# gpt2l – Alanine aminotransferase 2-like, Danio rerio

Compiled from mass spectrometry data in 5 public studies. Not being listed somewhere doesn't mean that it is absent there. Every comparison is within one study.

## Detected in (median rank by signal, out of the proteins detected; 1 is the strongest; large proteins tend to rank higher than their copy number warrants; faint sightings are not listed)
  liver | #250 of 3000 (2 studies, 110 to 380)
  larval trunk | #430 of 5700 (1 study)
  embryo | #1500 of 7700 (1 study)
  retina | #770 of 1300 (1 study)